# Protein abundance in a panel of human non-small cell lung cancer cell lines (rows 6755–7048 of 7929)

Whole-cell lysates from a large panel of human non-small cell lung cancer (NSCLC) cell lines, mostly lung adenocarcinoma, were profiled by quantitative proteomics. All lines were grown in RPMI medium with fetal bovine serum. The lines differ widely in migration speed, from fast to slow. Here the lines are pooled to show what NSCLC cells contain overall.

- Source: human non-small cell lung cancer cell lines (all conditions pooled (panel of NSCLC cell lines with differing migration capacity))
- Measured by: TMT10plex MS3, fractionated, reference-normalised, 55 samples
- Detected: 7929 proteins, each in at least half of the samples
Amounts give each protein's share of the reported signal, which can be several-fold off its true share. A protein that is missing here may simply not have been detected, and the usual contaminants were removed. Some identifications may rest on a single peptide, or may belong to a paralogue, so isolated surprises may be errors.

Rank	Gene name	Name	Abundance (ppm)
6755	CARD10	Caspase recruitment domain-containing protein 10	1.7
6756	ARMT1	Damage-control phosphatase ARMT1	1.7
6757	ZSCAN18	Zinc finger and SCAN domain-containing protein 18	1.7
6758	SPOCK1	Testican-1	1.7
6759	ZNF706	Zinc finger protein 706	1.7
6760	NGEF	Ephexin-1	1.7
6761	ZNF511	Zinc finger protein 511	1.7
6762	DAGLB	Diacylglycerol lipase-beta	1.7
6763	PTOV1	Prostate tumor-overexpressed gene 1 protein	1.7
6764	LTO1	Protein LTO1 homolog	1.7
6765	BNIP1	Vesicle transport protein SEC20	1.7
6766	LCORL	Ligand-dependent nuclear receptor corepressor-like protein	1.7
6767	STX18	Syntaxin-18	1.7
6768	LSM11	U7 snRNA-associated Sm-like protein LSm11	1.7
6769	AKR7A3	Aldo-keto reductase family 7 member A3	1.7
6770	KLF13	Krueppel-like factor 13	1.7
6771	AMDHD1	Probable imidazolonepropionase	1.7
6772	JMJD7	Bifunctional peptidase and (3S)-lysyl hydroxylase JMJD7	1.7
6773	SLC52A2	Solute carrier family 52, riboflavin transporter, member 2	1.7
6774	TENT4A	Terminal nucleotidyltransferase 4A	1.7
6775	EFR3A	Protein EFR3 homolog A	1.7
6776	CXCL8	Interleukin-8	1.7
6777	TADA2B	Transcriptional adapter 2-beta	1.7
6778	KLHL12	Kelch-like protein 12	1.7
6779	RFFL	E3 ubiquitin-protein ligase rififylin	1.7
6780	TBC1D22B	TBC1 domain family member 22B	1.7
6781	C1GALT1	Glycoprotein-N-acetylgalactosamine 3-beta-galactosyltransferase 1	1.7
6782	C9orf40	Uncharacterized protein C9orf40	1.7
6783	HCLS1	Hematopoietic lineage cell-specific protein	1.7
6784	SKA1	SKA complex subunit 1	1.6
6785	MAST2	Microtubule-associated serine/threonine-protein kinase 2	1.6
6786	VIL1	Villin-1	1.6
6787	CCDC117	Coiled-coil domain-containing protein 117	1.6
6788	METTL9	Protein-L-histidine N-pros-methyltransferase	1.6
6789	NR2C1	Nuclear receptor subfamily 2 group C member 1	1.6
6790	SAMD4A	Protein Smaug homolog 1	1.6
6791	ABCB10	ATP-binding cassette sub-family B member 10, mitochondrial	1.6
6792	BBS2	BBSome complex member BBS2	1.6
6793	VMA21	Vacuolar ATPase assembly integral membrane protein VMA21	1.6
6794	RBL2	Retinoblastoma-like protein 2	1.6
6795	ID3	DNA-binding protein inhibitor ID-3	1.6
6796	ZDHHC17	Palmitoyltransferase ZDHHC17	1.6
6797	ACOX3	Peroxisomal acyl-coenzyme A oxidase 3	1.6
6798	GOLGA7	Golgin subfamily A member 7	1.6
6799	CEP128	Centrosomal protein of 128 kDa	1.6
6800	MUS81	Structure-specific endonuclease subunit MUS81	1.6
6801	CD79A	B-cell antigen receptor complex-associated protein alpha chain	1.6
6802	NRDE2	Nuclear exosome regulator NRDE2	1.6
6803	ROGDI	Protein rogdi homolog	1.6
6804	GAREM1	GRB2-associated and regulator of MAPK protein 1	1.6
6805	TSEN2	tRNA-splicing endonuclease subunit Sen2	1.6
6806	CDK5RAP1	Mitochondrial tRNA methylthiotransferase CDK5RAP1	1.6
6807	SFRP1	Secreted frizzled-related protein 1	1.6
6808	ACTR6	Actin-related protein 6	1.6
6809	RAB43	Ras-related protein Rab-43	1.6
6810	ARHGAP8	Rho GTPase-activating protein 8	1.6
6811	TMT1A	Thiol S-methyltransferase TMT1A	1.6
6812	ERICH1	Glutamate-rich protein 1	1.6
6813	PHF2	Lysine-specific demethylase PHF2	1.6
6814	MRNIP	MRN complex-interacting protein	1.6
6815	STK35	Serine/threonine-protein kinase 35	1.6
6816	PCDHB9	Protocadherin beta-9	1.6
6817	NAV3	Neuron navigator 3	1.6
6818	FLVCR1	Choline/ethanolamine transporter FLVCR1	1.6
6819	BICC1	Protein bicaudal C homolog 1	1.6
6820	DIS3L	DIS3-like exonuclease 1	1.6
6821	PPP1R14C	Protein phosphatase 1 regulatory subunit 14C	1.6
6822	TULP3	Tubby-related protein 3	1.6
6823	EXOG	Nuclease EXOG, mitochondrial	1.6
6824	SLC4A2	Anion exchange protein 2	1.6
6825	GNA12	Guanine nucleotide-binding protein subunit alpha-12	1.6
6826	POLK	DNA polymerase kappa	1.6
6827	SMIM12	Small integral membrane protein 12	1.5
6828	IRF5	Interferon regulatory factor 5	1.5
6829	CDPF1	Cysteine-rich DPF motif domain-containing protein 1	1.5
6830	RILP	Rab-interacting lysosomal protein	1.5
6831	NR2C2AP	Nuclear receptor 2C2-associated protein	1.5
6832	OAS2	2'-5'-oligoadenylate synthase 2	1.5
6833	MLLT3	Protein AF-9	1.5
6834	GXYLT1	Glucoside xylosyltransferase 1	1.5
6835	TENT2	Poly(A) RNA polymerase GLD2	1.5
6836	ACTR3B	Actin-related protein 3B	1.5
6837	SENP7	Sentrin-specific protease 7	1.5
6838	GNAO1	Guanine nucleotide-binding protein G(o) subunit alpha	1.5
6839	TUSC1	Tumor suppressor candidate gene 1 protein	1.5
6840	NSD1	Histone-lysine N-methyltransferase, H3 lysine-36 specific	1.5
6841	SPOP	Speckle-type POZ protein	1.5
6842	XDH	Xanthine dehydrogenase/oxidase	1.5
6843	RAD51D	DNA repair protein RAD51 homolog 4	1.5
6844	TRIM9	E3 ubiquitin-protein ligase TRIM9	1.5
6845	SLC33A1	Acetyl-coenzyme A transporter 1	1.5
6846	KBTBD4	Kelch repeat and BTB domain-containing protein 4	1.5
6847	PJA1	E3 ubiquitin-protein ligase Praja-1	1.5
6848	CDKN1A	Cyclin-dependent kinase inhibitor 1	1.5
6849	CCNT2	Cyclin-T2	1.5
6850	LTBP4	Latent-transforming growth factor beta-binding protein 4	1.5
6851	DESI2	Deubiquitinase DESI2	1.5
6852	DAPK1	Death-associated protein kinase 1	1.5
6853	CDC7	Cell division cycle 7-related protein kinase	1.5
6854	SAT2	Thialysine N-epsilon-acetyltransferase	1.5
6855	CAMK1G	Calcium/calmodulin-dependent protein kinase type 1G	1.5
6856	MAP2K5	Dual specificity mitogen-activated protein kinase kinase 5	1.5
6857	PCSK1N	ProSAAS	1.5
6858	ANKRD16	Ankyrin repeat domain-containing protein 16	1.5
6859	CENPO	Centromere protein O	1.5
6860	FLYWCH1	FLYWCH-type zinc finger-containing protein 1	1.5
6861	OSGEPL1	tRNA N6-adenosine threonylcarbamoyltransferase, mitochondrial	1.5
6862	TNKS	Poly [ADP-ribose] polymerase tankyrase-1	1.5
6863	SPG11	Spatacsin	1.5
6864	LACC1	Purine nucleoside phosphorylase LACC1	1.5
6865	LETMD1	LETM1 domain-containing protein 1	1.5
6866	PYROXD1	Pyridine nucleotide-disulfide oxidoreductase domain-containing protein 1	1.5
6867	TMEM167A	Protein kish-A	1.5
6868	DCUN1D4	DCN1-like protein 4	1.5
6869	NFIA	Nuclear factor 1 A-type	1.5
6870	VPS54	Vacuolar protein sorting-associated protein 54	1.5
6871	JDP2	Jun dimerization protein 2	1.5
6872	TSPAN14	Tetraspanin-14	1.5
6873	WASF3	Actin-binding protein WASF3	1.5
6874	DDX3Y	ATP-dependent RNA helicase DDX3Y	1.5
6875	NIN	Ninein	1.5
6876	LPXN	Leupaxin	1.5
6877	NID1	Nidogen-1	1.5
6878	ASPM	Abnormal spindle-like microcephaly-associated protein	1.4
6879	WWOX	WW domain-containing oxidoreductase	1.4
6880	GPR108	Protein GPR108	1.4
6881	SLC25A29	Mitochondrial basic amino acids transporter	1.4
6882	GPX3	Glutathione peroxidase 3	1.4
6883	RBMX2	RNA-binding motif protein, X-linked 2	1.4
6884	FAM193A	Protein FAM193A	1.4
6885	GGCX	Vitamin K-dependent gamma-carboxylase	1.4
6886	GPSM2	G-protein-signaling modulator 2	1.4
6887	MINDY1	Ubiquitin carboxyl-terminal hydrolase MINDY-1	1.4
6888	SGCD	Delta-sarcoglycan	1.4
6889	NAAA	N-acylethanolamine-hydrolyzing acid amidase	1.4
6890	MAP3K11	Mitogen-activated protein kinase kinase kinase 11	1.4
6891	WWTR1	WW domain-containing transcription regulator protein 1	1.4
6892	MINDY2	Ubiquitin carboxyl-terminal hydrolase MINDY-2	1.4
6893	DENND11	DENN domain-containing protein 11	1.4
6894	TASP1	Threonine aspartase 1	1.4
6895	NFATC1	Nuclear factor of activated T-cells, cytoplasmic 1	1.4
6896	PPFIA3	Liprin-alpha-3	1.4
6897	INO80	Chromatin-remodeling ATPase INO80	1.4
6898	STX10	Syntaxin-10	1.4
6899	PDE2A	cGMP-dependent 3',5'-cyclic phosphodiesterase	1.4
6900	CTC1	CST complex subunit CTC1	1.4
6901	FBXW9	F-box/WD repeat-containing protein 9	1.4
6902	F9	Coagulation factor IX	1.4
6903	DHRS13	Dehydrogenase/reductase SDR family member 13	1.4
6904	LARP6	La-related protein 6	1.4
6905	SGSH	N-sulphoglucosamine sulphohydrolase	1.4
6906	ENGASE	Cytosolic endo-beta-N-acetylglucosaminidase	1.4
6907	SCARB1	Scavenger receptor class B member 1	1.4
6908	TMEM132A	Transmembrane protein 132A	1.4
6909	TOPORS	E3 ubiquitin-protein ligase Topors	1.4
6910	AGPAT3	1-acyl-sn-glycerol-3-phosphate acyltransferase gamma	1.4
6911	DMTN	Dematin	1.4
6912	KRT20	Keratin, type I cytoskeletal 20	1.4
6913	CDC42EP5	Cdc42 effector protein 5	1.4
6914	EXT2	Exostosin-2	1.4
6915	BRIP1	Fanconi anemia group J protein	1.4
6916	HOMER2	Homer protein homolog 2	1.4
6917	OASL	2'-5'-oligoadenylate synthase-like protein	1.4
6918	GPC6	Glypican-6	1.4
6919	ZNF154	Zinc finger protein 154	1.4
6920	MAP3K6	Mitogen-activated protein kinase kinase kinase 6	1.4
6921	FBRSL1	Fibrosin-1-like protein	1.4
6922	FAM86B2	Putative protein N-methyltransferase FAM86B2	1.4
6923	NRIP1	Nuclear receptor-interacting protein 1	1.4
6924	LARP1B	La-related protein 1B	1.4
6925	SPRY4	Protein sprouty homolog 4	1.4
6926	LPGAT1	Acyl-CoA:lysophosphatidylglycerol acyltransferase 1	1.4
6927	RNF146	E3 ubiquitin-protein ligase RNF146	1.4
6928	FEM1A	Protein fem-1 homolog A	1.4
6929	MBLAC1	Metallo-beta-lactamase domain-containing protein 1	1.4
6930	GK2	Glycerol kinase 2	1.4
6931	QPCT	Glutaminyl-peptide cyclotransferase	1.3
6932	SIK2	Serine/threonine-protein kinase SIK2	1.3
6933	PANK3	Pantothenate kinase 3	1.3
6934	LRP1B	Low-density lipoprotein receptor-related protein 1B	1.3
6935	CCPG1	Cell cycle progression protein 1	1.3
6936	RHOD	Rho-related GTP-binding protein RhoD	1.3
6937	ITGB3	Integrin beta-3	1.3
6938	GPRC5C	G-protein coupled receptor family C group 5 member C	1.3
6939	FGD1	FYVE, RhoGEF and PH domain-containing protein 1	1.3
6940	APLF	Aprataxin and PNK-like factor	1.3
6941	KCNN4	Intermediate conductance calcium-activated potassium channel protein 4	1.3
6942	SGO1	Shugoshin 1	1.3
6943	SLC16A1	Monocarboxylate transporter 1	1.3
6944	RPGRIP1L	Protein fantom	1.3
6945	ZBTB11	Zinc finger and BTB domain-containing protein 11	1.3
6946	NAGPA	N-acetylglucosamine-1-phosphodiester alpha-N-acetylglucosaminidase	1.3
6947	GSTO2	Glutathione S-transferase omega-2	1.3
6948	PLPP2	Phospholipid phosphatase 2	1.3
6949	RGL3	Ral guanine nucleotide dissociation stimulator-like 3	1.3
6950	DIP2C	Disco-interacting protein 2 homolog C	1.3
6951	NCOA1	Nuclear receptor coactivator 1	1.3
6952	SH3PXD2A	SH3 and PX domain-containing protein 2A	1.3
6953	SLC25A20	Mitochondrial carnitine/acylcarnitine carrier protein	1.3
6954	EXTL2	Exostosin-like 2	1.3
6955	VCF1	Protein VCF1	1.3
6956	IFIT2	Interferon-induced protein with tetratricopeptide repeats 2	1.3
6957	CENATAC	Centrosomal AT-AC splicing factor	1.3
6958	TBC1D25	TBC1 domain family member 25	1.3
6959	SLC35E1	Solute carrier family 35 member E1	1.3
6960	ZNF827	Zinc finger protein 827	1.3
6961	HPD	4-hydroxyphenylpyruvate dioxygenase	1.3
6962	EZH1	Histone-lysine N-methyltransferase EZH1	1.3
6963	SLC2A13	Proton myo-inositol cotransporter	1.3
6964	PROSER1	Proline and serine-rich protein 1	1.3
6965	XYLT2	Xylosyltransferase 2	1.3
6966	C6orf89	Bombesin receptor-activated protein C6orf89	1.3
6967	NPRL3	GATOR1 complex protein NPRL3	1.3
6968	SPHK1	Sphingosine kinase 1	1.3
6969	IL1RN	Interleukin-1 receptor antagonist protein	1.3
6970	ANKRD22	Ankyrin repeat domain-containing protein 22	1.3
6971	AGBL1	Cytosolic carboxypeptidase 4	1.3
6972	RFXAP	Regulatory factor X-associated protein	1.3
6973	MRFAP1	MORF4 family-associated protein 1	1.3
6974	FASTKD1	FAST kinase domain-containing protein 1, mitochondrial	1.3
6975	NDUFAF6	NADH dehydrogenase (ubiquinone) complex I, assembly factor 6	1.3
6976	FNIP1	Folliculin-interacting protein 1	1.3
6977	LIPT2	Octanoyl-[acyl-carrier-protein]:protein N-octanoyltransferase LIPT2, mitochondrial	1.3
6978	TREX1	Three-prime repair exonuclease 1	1.3
6979	CHFR	E3 ubiquitin-protein ligase CHFR	1.3
6980	MX2	Interferon-induced GTP-binding protein Mx2	1.3
6981	TNIK	TRAF2 and NCK-interacting protein kinase	1.3
6982	ATP7A	Copper-transporting ATPase 1	1.3
6983	PHLDB3	Pleckstrin homology-like domain family B member 3	1.3
6984	CFAP418	Cilia- and flagella-associated protein 418	1.3
6985	PPP1R16A	Protein phosphatase 1 regulatory subunit 16A	1.3
6986	GAP43	Neuromodulin	1.3
6987	ANXA9	Annexin A9	1.3
6988	ETV3	ETS translocation variant 3	1.3
6989	TRAM1	Translocating chain-associated membrane protein 1	1.3
6990	TAF9B	Transcription initiation factor TFIID subunit 9B	1.3
6991	PAPPA	Pappalysin-1	1.3
6992	EFNB2	Ephrin-B2	1.2
6993	CHL1	Neural cell adhesion molecule L1-like protein	1.2
6994	ERO1B	ERO1-like protein beta	1.2
6995	GTPBP2	GTP-binding protein 2	1.2
6996	MYORG	Myogenesis-regulating glycosidase	1.2
6997	RNF166	E3 ubiquitin-protein ligase RNF166	1.2
6998	JMJD4	2-oxoglutarate and iron-dependent oxygenase JMJD4	1.2
6999	PDZD8	PDZ domain-containing protein 8	1.2
7000	NFKBIB	NF-kappa-B inhibitor beta	1.2
7001	METAP1D	Methionine aminopeptidase 1D, mitochondrial	1.2
7002	SEMA3A	Semaphorin-3A	1.2
7003	ACSL5	Long-chain-fatty-acid--CoA ligase 5	1.2
7004	GRIK2	Glutamate receptor ionotropic, kainate 2	1.2
7005	DUSP9	Dual specificity protein phosphatase 9	1.2
7006	PTPRS	Receptor-type tyrosine-protein phosphatase S	1.2
7007	DTX3	Probable E3 ubiquitin-protein ligase DTX3	1.2
7008	SENP8	Sentrin-specific protease 8	1.2
7009	MZT2A	Mitotic-spindle organizing protein 2A	1.2
7010	LIPH	Lipase member H	1.2
7011	SIRT7	NAD-dependent protein deacetylase sirtuin-7	1.2
7012	TANGO6	Transport and Golgi organization protein 6 homolog	1.2
7013	TMEM245	Transmembrane protein 245	1.2
7014	RPF1	Ribosome production factor 1	1.2
7015	TRAF1	TNF receptor-associated factor 1	1.2
7016	AZI2	5-azacytidine-induced protein 2	1.2
7017	GPR180	Integral membrane protein GPR180	1.2
7018	CCDC80	Coiled-coil domain-containing protein 80	1.2
7019	COL2A1	Collagen alpha-1(II) chain	1.2
7020	SLC25A17	Peroxisomal membrane protein PMP34	1.2
7021	REXO1	RNA exonuclease 1 homolog	1.2
7022	GPR107	Protein GPR107	1.2
7023	ZBTB3	Zinc finger and BTB domain-containing protein 3	1.2
7024	NCKAP5L	Nck-associated protein 5-like	1.2
7025	IFT56	Intraflagellar transport protein 56	1.2
7026	RHBDD2	Rhomboid domain-containing protein 2	1.2
7027	DUSP1	Dual specificity protein phosphatase 1	1.2
7028	P4HTM	Transmembrane prolyl 4-hydroxylase	1.2
7029	SLC26A2	Sulfate transporter	1.2
7030	EVL	Ena/VASP-like protein	1.2
7031	FAM117B	Protein FAM117B	1.2
7032	SAMD11	Sterile alpha motif domain-containing protein 11	1.2
7033	SP140L	Nuclear body protein SP140-like protein	1.2
7034	PITX1	Pituitary homeobox 1	1.2
7035	DCAKD	Dephospho-CoA kinase domain-containing protein	1.2
7036	NOTCH1	Neurogenic locus notch homolog protein 1	1.2
7037	RASSF3	Ras association domain-containing protein 3	1.2
7038	AMMECR1L	AMMECR1-like protein	1.2
7039	TIMMDC1	Complex I assembly factor TIMMDC1, mitochondrial	1.2
7040	CCND3	G1/S-specific cyclin-D3	1.2
7041	GARRE1	Granule associated Rac and RHOG effector protein 1	1.2
7042	TINF2	TERF1-interacting nuclear factor 2	1.2
7043	MARCHF7	E3 ubiquitin-protein ligase MARCHF7	1.2
7044	DENND2D	DENN domain-containing protein 2D	1.2
7045	SLC25A35	Solute carrier family 25 member 35	1.2
7046	MELK	Maternal embryonic leucine zipper kinase	1.2
7047	IFT20	Intraflagellar transport protein 20 homolog	1.2
7048	LZTR1	Leucine-zipper-like transcriptional regulator 1	1.2